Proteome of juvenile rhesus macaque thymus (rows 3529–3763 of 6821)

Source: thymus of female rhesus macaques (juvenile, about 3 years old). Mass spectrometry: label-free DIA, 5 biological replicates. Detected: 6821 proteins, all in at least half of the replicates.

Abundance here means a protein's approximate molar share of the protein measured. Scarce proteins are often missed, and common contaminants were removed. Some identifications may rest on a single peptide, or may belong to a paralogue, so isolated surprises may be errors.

WDR43 (WD repeat-containing protein 43) [F6XGL8]: 9.2 ppm; PCYT1A (choline-phosphate cytidylyltransferase) [F7GU13]: 9.2 ppm; RUNX1T1 (RUNX1 partner transcriptional co-repressor 1) [A0A1D5QY91]: 9.2 ppm; EGK_11560 (Protein kinase C delta type) [G7ML26]: 9.2 ppm; A0A1D5QQI5: 9.2 ppm; EGK_20888 (Cullin-4B) [G7NRB7]: 9.2 ppm; GCLC (Glutamate--cysteine ligase) [F7EZ43]: 9.2 ppm; MED17 (Mediator of RNA polymerase II transcription subunit 17) [F7GST6]: 9.2 ppm; HDGFL2 (Hepatoma-derived growth factor-related protein 2) [A0A1D5QH77]: 9.2 ppm; LOC106994543 (Serpin domain-containing protein) [A0A1D5QRN4]: 9.2 ppm; CCM2 (CCM2 scaffold protein) [A0A1D5Q4X9]: 9.2 ppm; LYAR (Cell growth-regulating nucleolar protein) [F7DZD6]: 9.2 ppm; F6VVJ2: 9.1 ppm.
CHD2 (Chromodomain helicase DNA binding protein 2) [G7MW02]: 9.1 ppm; SUPT7L (STAGA complex 65 subunit gamma) [G7N9Q3]: 9.1 ppm, detected in 4 of 5; VPS18 (Vacuolar protein sorting-associated protein 18 homolog) [F7G761]: 9.1 ppm; F6TG20: 9.1 ppm; PIP4K2C (Phosphatidylinositol 5-phosphate 4-kinase type-2 gamma) [F6R9Q5]: 9.1 ppm; EGK_14033 (E3 ubiquitin-protein ligase Hakai) [G7MM40]: 9.1 ppm; F7F4P7: 9.1 ppm; QNG1 (Queuosine 5'-phosphate N-glycosylase/hydrolase) [F6WZW8]: 9.1 ppm; TRAM1 (Translocating chain-associated membrane protein) [F7GCV4]: 9.1 ppm; INTS13 (Cell cycle regulator Mat89Bb homolog) [H9FX01]: 9.1 ppm; RPS19BP1 (Active regulator of SIRT1) [A0A1D5QPW4]: 9.1 ppm; SIRT5 (NAD-dependent protein deacylase sirtuin-5, mitochondrial) [G7MQR7]: 9.1 ppm; EGK_17384 (Nucleolar and spindle-associated protein 1) [G7MWX1]: 9.1 ppm, detected in 4 of 5.
CRISP3 (Cysteine rich secretory protein 3) [F7FY55]: 9.1 ppm; CNOT9 (CCR4-NOT transcription complex subunit 9) [G7N8X3]: 9.1 ppm; A0A1D5RK71: 9.1 ppm; SORD (Sorbitol dehydrogenase) [F6XVN0]: 9.1 ppm; DOCK10 (Dedicator of cytokinesis 10) [A0A1D5Q4M9]: 9 ppm; EGK_04022 (Selenocysteine-specific elongation factor) [G7N7W0]: 9 ppm; RBPJ (Recombining binding protein suppressor of hairless) [A0A1D5R3Z3]: 9 ppm; PPM1B (Protein phosphatase 1B) [F6XPC8]: 9 ppm; A0A1D5QKS3: 9 ppm; MRPL23 (Large ribosomal subunit protein uL23m) [I0FU14]: 9 ppm; CTPS2 (CTP synthase) [G7NSB3]: 9 ppm; MAN2A1 (Alpha-mannosidase) [F7EHM7]: 9 ppm; INTS1 (Integrator complex subunit 1) [F7E4F3]: 9 ppm.
COMMD2 (COMM domain containing 2) [F6XXB1]: 9 ppm; I0FV76: 9 ppm; SSU72 (RNA polymerase II subunit A C-terminal domain phosphatase SSU72) [F7G576]: 9 ppm; ID3 (DNA-binding protein inhibitor ID-3) [F7GBM3]: 9 ppm; EGK_14674 (Small ribosomal subunit protein mS40) [G7MRF5]: 9 ppm, detected in 4 of 5; ITGA4 (Integrin alpha-4) [F6Z0X3]: 9 ppm; NEIL2 (Endonuclease 8-like 2) [F6QQ86]: 9 ppm; SMARCA1 (SWI/SNF related, matrix associated, actin dependent regulator of chromatin, subfamily a, member 1) [F6QC46]: 9 ppm; MAD2L1BP (MAD2L1 binding protein) [A0A1D5RHS7]: 9 ppm; UHRF2 (E3 ubiquitin-protein ligase UHRF) [H9ET07]: 9 ppm; MMS19 (MMS19 nucleotide excision repair protein) [I0FIF7]: 9 ppm; LLPH (Protein LLP homolog) [F6TQE1]: 9 ppm; ARHGAP4 (Rho GTPase activating protein 4) [A0A1D5QKJ9]: 9 ppm.
EGK_18863 (Transforming acidic coiled-coil-containing protein C-terminal domain-containing protein) [G7MZ51]: 9 ppm; ARFGAP1 (ADP-ribosylation factor GTPase-activating protein 1) [A0A1D5Q4U4]: 8.9 ppm; F6RZL6: 8.9 ppm; SETMAR (Histone-lysine N-methyltransferase SETMAR) [F7DVN6]: 8.9 ppm; ELF2 (E74 like ETS transcription factor 2) [F7ATZ3]: 8.9 ppm; UQCC3 (Ubiquinol-cytochrome-c reductase complex assembly factor 3) [F6SE25]: 8.9 ppm, detected in 4 of 5; ABITRAM (Protein Abitram) [F6Z045]: 8.9 ppm; A0A1D5QJ12: 8.9 ppm; LYSMD2 (LysM and putative peptidoglycan-binding domain-containing protein 2) [H9FSH5]: 8.9 ppm; LAD1 (Ladinin-1) [A0A1D5QW47]: 8.9 ppm; F6SM94: 8.9 ppm; CTBS (Di-N-acetylchitobiase) [F6QZ27]: 8.9 ppm; P2RX4 (P2X purinoceptor) [A0A1D5R6U8]: 8.9 ppm.
AARS2 (Alanine--tRNA ligase) [A0A1D5R8S5]: 8.9 ppm; A0A1D5R201: 8.9 ppm; CCDC12 (Coiled-coil domain containing 12) [F7G1A8]: 8.9 ppm; PAAF1 (Proteasomal ATPase associated factor 1) [F7A0V2]: 8.9 ppm; UCK1 (Uridine-cytidine kinase) [A0A1D5R0F2]: 8.9 ppm; FN3KRP (protein-ribulosamine 3-kinase) [F7FYS5]: 8.9 ppm; IRF8 (Interferon regulatory factor 8) [F7HIN3]: 8.9 ppm; FLYWCH2 (FLYWCH family member 2) [F7C0Y1]: 8.9 ppm; NUCB2 (Nucleobindin-2) [H9EMB8]: 8.9 ppm; ECI2 (Delta(3)-Delta(2)-enoyl-CoA isomerase) [F7HIZ2]: 8.9 ppm; CCBL1 (Kynurenine--oxoglutarate transaminase 1) [I0FMC8]: 8.9 ppm; EGK_12043 (RING-box protein 2) [G7MJL9]: 8.9 ppm; F7H5T4: 8.8 ppm.
SLC7A6 (Y+L amino acid transporter 2) [G7NQK5]: 8.8 ppm; PPP1R9B (Protein phosphatase 1 regulatory subunit 9B) [F7G993]: 8.8 ppm; EGK_08110 (CTD nuclear envelope phosphatase 1) [G7NID7]: 8.8 ppm; F6VTE1: 8.8 ppm; F6VE77: 8.8 ppm; A0A1D5QV17: 8.8 ppm; PDK3 (Protein-serine/threonine kinase) [A0A1D5Q6T5]: 8.8 ppm; A0A1D5Q8E6: 8.8 ppm; IMPDH1 (Inosine-5'-monophosphate dehydrogenase) [A0A1D5Q0S0]: 8.8 ppm; A0A1D5Q2W2: 8.8 ppm; EGK_02846 (Ig-like domain-containing protein) [G7N3D3]: 8.8 ppm; EGK_16541 (Neurolysin, mitochondrial) [G7MU69]: 8.8 ppm; LRCH4 (Leucine-rich repeat and calponin homology domain-containing protein 4) [H9H3S6]: 8.8 ppm.
A0A1D5Q699: 8.8 ppm; RWDD4 (RWD domain containing 4) [A0A1D5QC45]: 8.8 ppm; EGK_14957 (Adenosine 3'-phospho 5'-phosphosulfate transporter 1) [G7MPG3]: 8.8 ppm; EGK_11564 (Inter-alpha-trypsin inhibitor heavy chain 4) [G7ML30]: 8.8 ppm; MRPS25 (Small ribosomal subunit protein mS25) [H9Z3G7]: 8.8 ppm; A0A1D5QW74: 8.8 ppm, detected in 4 of 5; DPP9 (dipeptidyl-peptidase IV) [H9G1M0]: 8.8 ppm; GGCT (Gamma-glutamylcyclotransferase) [F7E821]: 8.8 ppm; EGK_09554 (EMILIN-2) [G7NKE7]: 8.8 ppm; COPS7A (COP9 signalosome complex subunit 7a) [F6X4K2]: 8.8 ppm; BLOC1S3 (Biogenesis of lysosome-related organelles complex 1 subunit 3) [F6U731]: 8.8 ppm; CARS2 (Probable cysteine--tRNA ligase, mitochondrial) [H9F349]: 8.7 ppm; PPP6R1 (Protein phosphatase 6 regulatory subunit 1) [H9FRF5]: 8.7 ppm.
A0A1D5R894: 8.7 ppm; A0A1D5QGL6: 8.7 ppm; A0A1D5QTV2: 8.7 ppm; CES1 (Carboxylic ester hydrolase) [I2CTV6]: 8.7 ppm; A0A1D5R4B0: 8.7 ppm; RBBP6 (E3 ubiquitin-protein ligase RBBP6) [G7NQ23]: 8.7 ppm; JAM3 (Junctional adhesion molecule C) [A0A1D5RED4]: 8.7 ppm, detected in 4 of 5; MRPL1 (Large ribosomal subunit protein uL1m) [F6UB30]: 8.7 ppm; GNB4 (G protein subunit beta 4) [F6ZIZ9]: 8.7 ppm; GSTM3 (Glutathione S-transferase) [F7H5D7]: 8.7 ppm; LSM14B (LSM family member 14B) [F7CDK2]: 8.7 ppm; MEF2D (Myocyte enhancer factor 2D) [F6VKY1]: 8.7 ppm; F6VAQ6: 8.7 ppm.
A0A1D5QTU2: 8.7 ppm; F7HPS9: 8.7 ppm; F7HEQ3: 8.7 ppm; TERF2 (Telomeric repeat-binding factor 2) [F6TW69]: 8.7 ppm; MTR (Methionine synthase) [F6T0P5]: 8.7 ppm; FYTTD1 (UAP56-interacting factor) [H9H359]: 8.7 ppm; MRPL39 (Large ribosomal subunit protein mL39) [F6WBD3]: 8.7 ppm; C1QB (Complement C1q B chain) [G7MHG1]: 8.7 ppm; PALS2 (MAGUK p55 subfamily member 6) [F7CCP1]: 8.7 ppm; HMG20A (High mobility group protein 20A) [G7MYE9]: 8.7 ppm; PEX10 (Peroxisome biogenesis factor 10) [A0A1D5R1A0]: 8.7 ppm; NFS1 (Cysteine desulfurase) [F7CHF9]: 8.7 ppm; RPAP3 (RNA polymerase II-associated protein 3) [F6QTD8]: 8.7 ppm.
TMOD2 (Tropomodulin 2) [A0A1D5QAZ4]: 8.7 ppm; EGK_02200 (Death-inducer obliterator 1) [G7N484]: 8.7 ppm; EGK_12150 (3-oxoacyl-[acyl-carrier-protein] synthase, mitochondrial) [G7MJY6]: 8.7 ppm; EGK_07722 (Endoplasmic reticulum metallopeptidase 1) [G7NG68]: 8.7 ppm; ISG20 (Interferon stimulated exonuclease 20) [F7D5S9]: 8.7 ppm; FAM103A1 (RNA guanine-7 methyltransferase activating subunit) [F6SCC9]: 8.7 ppm; YIPF5 (Protein YIPF) [F7HEG6]: 8.7 ppm; JAGN1 (Protein jagunal homolog 1) [G7MKR7]: 8.6 ppm; CHID1 (Chitinase domain-containing protein 1) [F6QEE2]: 8.6 ppm; USP48 (Ubiquitin carboxyl-terminal hydrolase 48) [H9G0M1]: 8.6 ppm; LMCD1 (LIM and cysteine-rich domains protein 1) [G7MKT4]: 8.6 ppm; A0A1D5RDF7: 8.6 ppm, detected in 4 of 5; PNISR (PNN interacting serine and arginine rich protein) [A0A1D5R3I2]: 8.6 ppm.
NARS2 (Asparaginyl-tRNA synthetase) [G7NEF6]: 8.6 ppm; EGK_12245 (Melanotransferrin) [G7MKG4]: 8.6 ppm; A0A1D5QNQ0: 8.6 ppm; CENPC (Centromere protein C) [F7HEV5]: 8.6 ppm; UBL4A (Ubiquitin like 4A) [F7FHB2]: 8.6 ppm; PPP2R5E (Serine/threonine-protein phosphatase 2A 56 kDa regulatory subunit) [A0A1D5QA20]: 8.6 ppm; L3MBTL2 (Lethal(3)malignant brain tumor-like protein 2) [A0A1D5RDF4]: 8.6 ppm; ATE1 (Arginyl-tRNA--protein transferase 1) [F7E865]: 8.6 ppm; KPNA7 (Importin subunit alpha) [F6R0P5]: 8.6 ppm; ANKDD1A (Ankyrin repeat and death domain containing 1A) [F7G8D5]: 8.6 ppm; ALDH1B1 (aldehyde dehydrogenase (NAD(+))) [F7H5N9]: 8.6 ppm; G7N9A1: 8.6 ppm; SNX18 (Sorting nexin 18) [A0A1D5Q6E8]: 8.6 ppm.
GGT1 (Gamma-glutamyltransferase 1) [H9H2T4]: 8.6 ppm; STAM (Signal transducing adapter molecule 1) [G7N1N9]: 8.6 ppm; CEP41 (Centrosomal protein of 41 kDa) [F6YTX6]: 8.6 ppm; F6QKR4: 8.6 ppm; WDFY4 (WDFY family member 4) [F7E549]: 8.6 ppm; ACOX1 (Acyl-coenzyme A oxidase) [I0FFS6]: 8.6 ppm; PNPO (Pyridoxine-5'-phosphate oxidase) [A0A1D5Q928]: 8.5 ppm; F2 (Prothrombin) [A0N064]: 8.5 ppm; PITRM1 (Presequence protease, mitochondrial) [F7A1F3]: 8.5 ppm; MRPS14 (28S ribosomal protein S14, mitochondrial) [F7GV86]: 8.5 ppm; MICAL1 ([F-actin]-monooxygenase MICAL1) [F7EAH0]: 8.5 ppm; STX5 (Syntaxin-5) [F7BHP2]: 8.5 ppm; C1H1orf35 (Chromosome 1 C1orf35 homolog) [F7GI10]: 8.5 ppm.
NCK2 (Cytoplasmic protein) [F7D094]: 8.5 ppm; GRN (Progranulin) [F7HAN1]: 8.5 ppm; VAMP3 (Vesicle associated membrane protein 3) [F6YMH2]: 8.5 ppm; MRPL20 (Large ribosomal subunit protein bL20m) [F7EZM8]: 8.5 ppm; RBM27 (RNA-binding protein 27) [A0A1D5QID4]: 8.5 ppm; IRAG2 (Inositol 1,4,5-triphosphate receptor associated 2) [A0A1D5QXL7]: 8.5 ppm; POLR2I (DNA-directed RNA polymerase subunit) [I0FFS3]: 8.5 ppm; F6WK94: 8.5 ppm; F6WN61: 8.5 ppm; MRPL40 (Large ribosomal subunit protein mL40) [F7GN40]: 8.5 ppm; NBN (Nibrin) [F7GAU2]: 8.5 ppm; A0A1D5Q2V1: 8.5 ppm; VPS24 (Charged multivesicular body protein 3 isoform 1) [H9FVP5]: 8.5 ppm.
ARAF (non-specific serine/threonine protein kinase) [H9FU32]: 8.5 ppm; TSR1 (Pre-rRNA-processing protein TSR1 homolog) [A0A1D5R0N3]: 8.4 ppm; RGS14 (Regulator of G protein signaling 14) [F7G1B1]: 8.4 ppm; GTPBP1 (GTP-binding protein 1) [A0A1D5REG1]: 8.4 ppm; TXNIP (Thioredoxin-interacting protein) [F7EDN0]: 8.4 ppm; F7CFZ7: 8.4 ppm, detected in 4 of 5; EXOC8 (Exocyst complex component 8) [F7BWL3]: 8.4 ppm; A0A1D5R9R3: 8.4 ppm; EGK_03208 (Ethanolamine kinase) [G7N4F7]: 8.4 ppm; ZADH2 (15-oxoprostaglandin 13-reductase) [H9EWL2]: 8.4 ppm; NEMF (Ribosome quality control complex subunit NEMF) [F7ARM5]: 8.4 ppm; UBL5 (Ubiquitin-like protein 5) [H9YVU4]: 8.4 ppm; MED23 (Mediator of RNA polymerase II transcription subunit 23) [A0A1D5QPU4]: 8.4 ppm.
LRRN4CL (LRRN4 C-terminal like) [F6RVC6]: 8.4 ppm; BCAT2 (Branched-chain-amino-acid aminotransferase) [F6ZG30]: 8.4 ppm; WASH1 (WAS protein family homolog 1) [G7NAZ7]: 8.4 ppm; SNAP29 (Synaptosomal-associated protein 29) [F6UFJ7]: 8.4 ppm; ABCD3 (ATP-binding cassette sub-family D member 3) [A0A1D5QNR9]: 8.4 ppm; F7HKR1: 8.4 ppm; WDR37 (WD repeat-containing protein 37) [F6ZVS7]: 8.4 ppm; ACBD3 (Golgi resident protein GCP60) [F6QTK2]: 8.4 ppm; POLR2M (DNA-directed RNA polymerase II subunit GRINL1A) [F7DXR1]: 8.4 ppm; ARMC6 (Armadillo repeat-containing protein 6) [A0A1D5RDA9]: 8.4 ppm; WDR44 (WD repeat-containing protein 44) [F7D2J0]: 8.4 ppm; HINT3 (Adenosine 5'-monophosphoramidase HINT3) [F6ZLK6]: 8.4 ppm; VKORC1L1 (vitamin-K-epoxide reductase (warfarin-sensitive)) [A0A1D5Q1P1]: 8.4 ppm.
CALCOCO2 (Calcium-binding and coiled-coil domain-containing protein 2) [A0A1D5QCK7]: 8.4 ppm; F6QED1: 8.4 ppm; WASHC5 (WASH complex subunit 5) [H9G2L5]: 8.4 ppm; PPP4R2 (Serine/threonine-protein phosphatase 4 regulatory subunit 2) [H9EV25]: 8.4 ppm; F7FF32: 8.3 ppm; IFI44 (Interferon-induced protein 44) [F7C5I9]: 8.3 ppm; BOP1 (Ribosome biogenesis protein BOP1) [F7GBS7]: 8.3 ppm; MAFG (Transcription factor MafG) [F6TMU6]: 8.3 ppm; EEA1 (Early endosome antigen 1) [A0A1D5RFK5]: 8.3 ppm; CARM1 (Histone-arginine methyltransferase CARM1) [F7FM60]: 8.3 ppm; TAF6 (Transcription initiation factor TFIID subunit 6) [G7MNT3]: 8.3 ppm; CUL7 (Large ribosomal subunit protein uL2m) [F7G0Y5]: 8.3 ppm; EGK_14680 (Mediator of DNA damage checkpoint protein 1) [G7MRG1]: 8.3 ppm.
VPS16 (Vacuolar protein sorting-associated protein 16 homolog) [F7CSJ5]: 8.3 ppm; LCMT1 (Leucine carboxyl methyltransferase 1) [F6RCY5]: 8.3 ppm; A0A1D5Q4C8: 8.3 ppm; ZNF514 (Small ribosomal subunit protein uS5m) [H9FYL6]: 8.3 ppm; A0A1D5R039: 8.3 ppm; A0A1D5RHY7: 8.3 ppm; SCRN3 (Secernin 3) [F6TI34]: 8.3 ppm; A0A1D5Q4D0: 8.3 ppm; EGK_19943 (Uncharacterized protein) [G7N2N9]: 8.3 ppm; FBXO7 (F-box only protein 7) [A0A1D5QJ23]: 8.3 ppm; MSI2 (Musashi RNA binding protein 2) [F6WWK2]: 8.3 ppm; MTMR1 (phosphatidylinositol-3,5-bisphosphate 3-phosphatase) [A0A1D5QA88]: 8.3 ppm; PUM2 (Pumilio RNA binding family member 2) [F7EJA6]: 8.3 ppm.
ARIH1 (E3 ubiquitin-protein ligase ARIH1) [H9FAM0]: 8.3 ppm.